**NDUFA2 – NADH dehydrogenase [ubiquinone] 1 alpha subcomplex subunit 2, Homo sapiens (entries 1 to 277 of 832)**

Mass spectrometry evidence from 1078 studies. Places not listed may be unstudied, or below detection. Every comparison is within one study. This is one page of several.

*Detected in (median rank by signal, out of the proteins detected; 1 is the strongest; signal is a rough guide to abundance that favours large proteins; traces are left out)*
motor cortex: #100 of 3000 (1 study)
interventricular septum: #200 of 5400 (1 study)
occipital artery: #190 of 4200 (1 study)
jejunal enterocytes: #240 of 6200 (1 study)
temporal artery: #230 of 4200 (1 study)
heart left ventricle: #250 of 3100 (5 studies, 230 to 670)
aortic smooth muscle cells: #330 of 5300 (1 study)
perirhinal cortex: #320 of 4900 (1 study)
myocardium: #240 of 2800 (1 study)
left ventricle: #330 of 5000 (5 studies, 160 to 590)
heart: #250 of 2400 (6 studies, 42 to 700)
left atrium: #380 of 5300 (1 study)
right atrial appendage: #340 of 3900 (1 study)
sensorimotor cortex: #320 of 3200 (1 study)
entorhinal cortex: #410 of 4800 (1 study)
substantia nigra: #410 of 4800 (3 studies, 300 to 470)
CA1 region of hippocampus: #450 of 5300 (1 study)
OV231 cells: #540 of 7200 (1 study)
kidney tubules: #450 of 5000 (1 study)
neurons: #490 of 5800 (1 study)
KCNR cells: #620 of 8700 (1 study)
hippocampus: #440 of 4100 (4 studies, 400 to 880)
skeletal muscle fibers: #320 of 2200 (5 studies, 230 to 620)
small intestine epithelium: #220 of 890 (1 study)
parietal cortex: #450 of 3700 (1 study)
middle temporal gyrus: #430 of 3200 (1 study)
VL-17A cells: #600 of 6100 (1 study)
iPSC-derived dopaminergic neurons: #740 of 8800 (1 study)
MAST109 cells: #730 of 8700 (1 study)
mobilized peripheral blood CD34+ cells: #730 of 8300 (1 study)
double-positive cells: #610 of 5800 (1 study)
colon goblet cells: #670 of 6800 (1 study)
Mast97 cells: #760 of 8700 (1 study)
cerebral cortex: #620 of 5500 (5 studies, 500 to 2200)
MD55A3 cells: #740 of 7700 (1 study)
glioblastoma primary cells: #480 of 3200 (1 study)
leukemic stem/progenitor cells: #750 of 7800 (1 study)
occipital cortex: #530 of 3800 (1 study)
SNU-423 cells: #720 of 6600 (1 study)
PEO1 cells: #710 of 6300 (1 study)
right atrium: #650 of 5200 (2 studies, 400 to 910)
skeletal muscle: #440 of 2200 (15 studies, middle half 310 to 570)
Purkinje cells: #550 of 3400 (1 study)
melanoma tumor: #500 of 2700 (1 study)
telencephalic organoids: #750 of 5900 (1 study)
SK-N-BE(2)-C cells: #710 of 4700 (1 study)
frontal cortex: #620 of 3700 (5 studies, 330 to 2200)
brain: #710 of 4700 (5 studies, 240 to 3200)
prefrontal cortex: #730 of 5000 (2 studies, 590 to 880)
HSC-6 cells: #590 of 3200 (1 study)
left atrial appendage: #500 of 2200 (1 study)
type 1 skeletal muscle fibers: #470 of 1900 (1 study)
temporal lobe: #700 of 3800 (1 study)
jejunal mucosa: #910 of 6400 (1 study)
prostate: #790 of 4700 (2 studies, 650 to 920)
colon organoids: #1000 of 7500 (1 study)
H441 cells: #1000 of 7600 (3 studies, 840 to 1800)
mammary xenograft tumor (Homo sapiens with Mus musculus): #1100 of 8100 (1 study)
prostate tumor orthograft (Homo sapiens with Mus musculus): #650 of 3000 (1 study)
prostate cancer organoids: #1000 of 7100 (1 study)
chronic lymphocytic leukemia cells: #770 of 4000 (2 studies, 530 to 1000)
muscle-tendon tissue: #680 of 3000 (1 study)
amygdala: #520 of 1700 (1 study)
glomeruli: #740 of 3400 (2 studies, 320 to 1200)
cancer-associated fibroblasts: #1000 of 6700 (2 studies, 880 to 1200)
head and neck squamous cell carcinoma tumor: #1200 of 9200 (1 study)
duodenum: #500 of 1500 (1 study)
lung adenocarcinoma cells: #1100 of 7100 (2 studies, 990 to 1200)
germinal vesicle oocytes: #1000 of 6000 (1 study)
Merkel cell carcinoma xenograft tumor (Homo sapiens with Mus musculus): #1400 of 11000 (1 study)
brain parenchyma: #320 of 570 (1 study)
LP-1 cells: #1200 of 8100 (1 study)
cerebellum: #840 of 3700 (5 studies, 630 to 2100)
esophagus: #940 of 4600 (4 studies, 760 to 2300)
pancreatic ductal adenocarcinoma xenograft (Homo sapiens with Mus musculus): #730 of 2800 (1 study)
kidney cortex: #790 of 3100 (3 studies, 590 to 1300)
kidney: #780 of 3000 (7 studies, 500 to 1500)
breast tumor: #920 of 4100 (7 studies, 450 to 2100)
skin organoid epidermis: #1200 of 7100 (1 study)
vertebra: #1100 of 5700 (1 study)
bone marrow plasma cells: #1000 of 4900 (2 studies, 920 to 1100)
iPSC-derived microglia: #1200 of 6500 (3 studies, 1200 to 2200)
NCI-H660 cells: #1400 of 9500 (1 study)
endothelial colony forming cells: #1400 of 8300 (1 study)
exocrine pancreas: #1200 of 5800 (2 studies, 510 to 1800)
SCC-25 cells: #860 of 3300 (1 study)
A2780 cells: #1200 of 6100 (4 studies, 910 to 1600)
aortic endothelial cells: #1400 of 8600 (1 study)
NUGC-4 cells: #740 of 2300 (1 study)
kidney endothelial cells: #1400 of 8500 (1 study)
sperm: #990 of 4000 (5 studies, 840 to 2400)
primary hepatocytes: #1100 of 4900 (3 studies, 770 to 1200)
2-cell embryo: #1200 of 6100 (1 study)
H1299 cells: #1200 of 5900 (2 studies, 840 to 1600)
gingival fibroblasts (Homo sapiens with Human alphaherpesvirus 1): #1100 of 5200 (1 study)
A375R cells: #1200 of 5600 (1 study)
lung endothelial cells: #1500 of 8500 (1 study)
intestine: #780 of 2400 (2 studies, 690 to 870)
brain endothelial cells: #1500 of 8500 (1 study)
OVSAHO cells: #1100 of 5000 (1 study)
OPM-2 cells: #1500 of 8100 (1 study)
medulloblastoma tumor: #1500 of 8300 (1 study)
A431 cells: #1400 of 7900 (3 studies, 1200 to 1800)
bile duct: #1100 of 4600 (1 study)
valve interstitial cells: #1400 of 7600 (1 study)
cardiac organoids: #1200 of 5200 (2 studies, 1100 to 1300)
pancreatic neuroendocrine neoplasm: #1400 of 7000 (1 study)
iPSC-derived cardiomyocytes: #1100 of 4600 (6 studies, 430 to 1400)
SK-N-BE(2) cells: #1300 of 6600 (2 studies, 490 to 2200)
nasal epithelium ALI culture: #1100 of 4300 (1 study)
143B cells: #1100 of 4500 (1 study)
AMO-1 cells: #1100 of 3900 (2 studies, 1000 to 1100)
OVCAR-3 cells: #1600 of 8700 (2 studies, 1000 to 2200)
pancreatic tumor: #1500 of 7600 (3 studies, 1400 to 4400)
liver endothelial cells: #1600 of 8400 (1 study)
hippocampal graft (Homo sapiens with Mus musculus): #1500 of 7600 (1 study)
skin tumor: #1400 of 6500 (1 study)
right ventricle myocardium: #890 of 2600 (1 study)
cardiac endothelial cells: #1600 of 8400 (1 study)
retina: #1100 of 4100 (2 studies)
brainstem: #1100 of 4000 (1 study)
dermis: #500 of 810 (1 study)
nasal epithelium ALI culture (Homo sapiens with Severe acute respiratory syndrome coronavirus 2): #1200 of 4300 (1 study)
jejunal enteroids: #1400 of 6700 (1 study)
RD cells: #1600 of 7700 (2 studies, 1100 to 2000)
KM12 cells: #1500 of 6700 (1 study)
platelets: #1100 of 3500 (3 studies, 940 to 2100)
ReN-derived astrocytes: #860 of 2300 (1 study)
CD34+ hematopoietic stem/progenitor cells: #1500 of 7000 (1 study)
colorectal adenoma: #1300 of 5200 (2 studies)
monocyte-derived macrophages: #1400 of 5700 (6 studies, 780 to 2500)
brown adipocytes: #1000 of 3100 (1 study)
iPSC-derived macrophages: #1300 of 5300 (3 studies, 930 to 2400)
stem cell-derived islets: #1200 of 4700 (1 study)
CD3+ T cells: #1000 of 3100 (1 study)
neural progenitor cells: #1600 of 7300 (3 studies, 680 to 1900)
BeWo b30 cells: #1200 of 4000 (1 study)
HGEK-16 gingival keratinocytes (Homo sapiens with Aggregatibacter aphrophilus): #1100 of 3300 (1 study)
ascending colon: #880 of 2300 (1 study)
BLM cells: #1600 of 7700 (1 study)
differentiated neural progenitor cells: #1400 of 5900 (1 study)
IGROV1 cells: #1300 of 5200 (1 study)
iPSC-derived endothelial cells: #1500 of 6700 (1 study)
CD4+ CAR-T cells: #1400 of 5100 (1 study)
premotor cortex: #1100 of 3700 (1 study)
JHOC-5 cells: #1600 of 6900 (2 studies, 1300 to 1800)
SK-MEL-239 cells: #1300 of 4700 (1 study)
dorsolateral prefrontal cortex: #1000 of 2800 (1 study)
hepatic stellate cells: #1500 of 6400 (1 study)
WM239A cells: #1600 of 7200 (1 study)
hepatocytes: #1200 of 3500 (7 studies, 530 to 1400)
induced pluripotent stem cells: #1700 of 7300 (14 studies, middle half 1300 to 2700)
cancer cell lines: #1600 of 6900 (2 studies, 1500 to 1800)
cultured adipocytes: #1500 of 6000 (1 study)
type 2 skeletal muscle fibers: #850 of 1900 (1 study)
CaOV3 cells: #1400 of 5000 (1 study)
HepAD38 cells: #1300 of 4400 (1 study)
ES-2 cells: #1400 of 4800 (1 study)
CuFi-5 cells: #1200 of 3700 (1 study)
Hep3B2.1-7 cells: #1600 of 6600 (1 study)
AML cells: #1500 of 5800 (4 studies, 700 to 3600)
SW480 cells: #1700 of 6900 (7 studies, 630 to 4200)
MV4-11 cells: #1600 of 6300 (6 studies, 1200 to 2400)
anterior lens capsule: #1500 of 5500 (1 study)
pericytes (Homo sapiens with Severe acute respiratory syndrome coronavirus 2): #1600 of 6500 (1 study)
OV81.2 cells: #1700 of 7200 (1 study)
293T cells: #1800 of 7600 (1 study)
iPSC-derived neuronal cells: #1800 of 7600 (1 study)
NIH:OVCAR-3 cells: #1400 of 4900 (1 study)
esophageal epithelium: #1000 of 2500 (1 study)
spleen: #1200 of 3200 (1 study)
blood outgrowth endothelial cells: #1900 of 8300 (1 study)
adipocytes: #1200 of 3700 (2 studies, 690 to 1800)
MCF7 and T47D cells: #1800 of 7400 (1 study)
cardiac microtissue: #1200 of 3300 (1 study)
22Rv1 cells: #1500 of 5200 (5 studies, 620 to 2500)
iPSC-derived midbrain dopaminergic neurons: #1700 of 6800 (2 studies, 950 to 2400)
pancreas: #1200 of 3600 (6 studies, 610 to 2500)
MCF10A cells: #1500 of 5600 (9 studies, middle half 1200 to 2600)
HEK293 cells: #1700 of 6800 (33 studies, middle half 1300 to 2100)
retinal pigment epithelium: #1700 of 7100 (1 study)
glioblastoma tumor: #1200 of 3100 (1 study)
microglia: #1800 of 7200 (1 study)
HUVEC: #1700 of 6500 (5 studies, 1100 to 2400)
proximal tubular epithelial cells: #1700 of 6400 (1 study)
293T cells (Homo sapiens with Severe acute respiratory syndrome coronavirus 2): #1800 of 7600 (1 study)
intestinal organoid monolayers (Homo sapiens with microbial community): #1700 of 6300 (1 study)
patient-derived tumoroids: #1700 of 6600 (1 study)
liver: #1400 of 4800 (18 studies, middle half 1200 to 2000)
low-grade serous ovarian carcinoma cell lines: #1500 of 5500 (1 study)
A549 cells: #1700 of 6700 (20 studies, middle half 1500 to 2100)
medulloblastoma: #1900 of 7700 (2 studies, 1400 to 2300)
CD4+ T cells: #1500 of 5200 (4 studies, 1100 to 1700)
NCI-H1975 cells: #1900 of 7900 (1 study)
white matter: #1200 of 3100 (4 studies, 800 to 2100)
induced hepatocytes: #1600 of 5900 (1 study)
MKN45 cells: #1100 of 2400 (1 study)
1BR3-hTERT cells: #1800 of 7400 (1 study)
RH36 cells: #1400 of 4300 (1 study)
Huh7 cells: #1800 of 7200 (11 studies, middle half 1300 to 3100)
iPSC-derived neurons: #1800 of 6600 (5 studies, 1100 to 2700)
regulatory T cells: #1200 of 3100 (1 study)
tubulointerstitium: #780 of 1300 (1 study)
imBMEP-A cells: #1300 of 3500 (1 study)
skull: #1400 of 4200 (2 studies, 920 to 1900)
DKFZ-BT40 cells: #1700 of 5600 (1 study)
Huh7 cells (Homo sapiens with Severe acute respiratory syndrome coronavirus 2): #1700 of 5900 (2 studies, 1600 to 1800)
conventional CD4+ T cells: #1200 of 3000 (1 study)
rectal cancer: #1400 of 4000 (1 study)
glioblastoma cells: #1800 of 6400 (5 studies, 680 to 4200)
iPSC-derived astrocytes (Homo sapiens with JC polyomavirus): #2000 of 7600 (1 study)
HEK293 Flp-In cells: #2100 of 8400 (1 study)
coronary artery endothelial cells: #1600 of 4700 (3 studies, 650 to 2200)
HGEK-16 gingival keratinocytes (Homo sapiens with Aggregatibacter aphrophilus with Aggregatibacter actinomycetemcomitans): #1300 of 3300 (1 study)
SK-OV-3 cells: #1400 of 3900 (5 studies, 200 to 2700)
amniotic fluid cells: #1200 of 2700 (1 study)
epidermis: #1200 of 2600 (1 study)
colon: #1500 of 4300 (8 studies, middle half 1200 to 1600)
KURAMOCHI cells: #1600 of 5100 (1 study)
HT-1080 cells: #2100 of 8200 (3 studies, 1400 to 3500)
DKFZ-BT66 cells: #1700 of 5700 (1 study)
granulosa cells: #1500 of 4600 (3 studies, 1400 to 2500)
CD8+ CAR-T cells: #1800 of 6400 (1 study)
LNCaP cells: #1800 of 6000 (7 studies, 1100 to 2600)
gingival epithelial cells: #770 of 1100 (1 study)
HGEK-16 gingival keratinocytes: #1300 of 3100 (1 study)
Ewing sarcoma cells: #2000 of 7300 (1 study)
temporal cortex: #1600 of 4800 (2 studies, 500 to 2700)
HepG2 cells: #1800 of 6200 (19 studies, middle half 1000 to 2000)
induced neurons: #1800 of 5900 (5 studies, 780 to 2500)
T-REx-293 cells: #1900 of 7100 (2 studies, 1300 to 2600)
N/TERT-1 keratinocytes: #1900 of 6900 (1 study)
SK-N-SH cells (Homo sapiens with Severe acute respiratory syndrome coronavirus 2): #1600 of 4600 (1 study)
HGEK-16 gingival keratinocytes (Homo sapiens with Aggregatibacter actinomycetemcomitans): #1300 of 3300 (1 study)
MCF-7 cells: #1700 of 5200 (26 studies, middle half 1300 to 2400)
high-grade glioma: #1400 of 3500 (2 studies, 1300 to 1400)
peripheral blood mononuclear cells: #1800 of 6100 (4 studies, 830 to 2800)
AGS cells: #1700 of 5300 (3 studies, 1600 to 2100)
neutrophils: #1500 of 3800 (2 studies, 1100 to 1800)
hematopoietic stem cells: #1400 of 3500 (1 study)
medulla oblongata: #1300 of 2900 (1 study)
iris: #1200 of 2800 (1 study)
pericytes (Homo sapiens with Human immunodeficiency virus 1 with Severe acute respiratory syndrome coronavirus 2): #1900 of 6500 (1 study)
PC-3 cells: #2000 of 7200 (6 studies, 1200 to 3600)
hepatocyte spheroids: #1300 of 3200 (3 studies, 1300 to 1500)
LUHMES cells: #1600 of 4700 (2 studies, 1300 to 2000)
frontal lobe: #1300 of 3000 (1 study)
blood platelets: #1400 of 3200 (3 studies, 1100 to 1800)
fibroblasts: #2000 of 6800 (5 studies, 1100 to 3900)
RPMI-8226 cells: #1900 of 6200 (2 studies, 1300 to 2500)
teratoma: #1400 of 3400 (1 study)
BE(2)-C cells: #1800 of 5400 (2 studies, 1200 to 2400)
RMG-1 cells: #1200 of 2500 (1 study)
lung: #1800 of 5800 (5 studies, 830 to 2800)
AC16 cells: #2000 of 6500 (2 studies, 1600 to 2300)
intestinal epithelial cell monolayers: #1800 of 5500 (1 study)
lung tumor: #1800 of 5700 (4 studies, 1300 to 2800)
left ventricle myocardium: #1300 of 2700 (3 studies, 68 to 2000)
CHME3 cells: #1500 of 3800 (1 study)
HaCaT cells: #2100 of 7100 (4 studies, 1500 to 3500)
QBI-293 cells: #2000 of 7000 (1 study)
brain organoids (Homo sapiens with Oropouche virus): #1800 of 5200 (1 study)
gastric cancer cell lines: #2100 of 7500 (1 study)
Jurkat cells: #2000 of 6500 (11 studies, middle half 1600 to 2700)
HT-29 cells: #2100 of 7500 (5 studies, 1100 to 2400)
U-87 MG cells: #2100 of 7400 (3 studies, 1500 to 2400)
bronchial epithelial cells: #1300 of 2700 (2 studies, 980 to 1600)
RPTEC/TERT1 cells: #1600 of 4000 (1 study)
DLD-1 cells: #2200 of 7800 (4 studies, 1700 to 2600)
MM.1S cells: #1900 of 5900 (7 studies, 540 to 3700)
SK-MEL-147 cells: #2200 of 8000 (1 study)
colorectal tumor: #1600 of 4000 (3 studies, 1100 to 2100)
cholangiocytes: #2200 of 7500 (1 study)
diffuse intrinsic pontine glioma cells: #1500 of 3300 (1 study)
soleus muscle: #1700 of 4700 (2 studies, 260 to 3200)
skeletal muscle myotubes: #1500 of 3600 (1 study)
colon mucosa: #1600 of 4200 (3 studies, 1400 to 2200)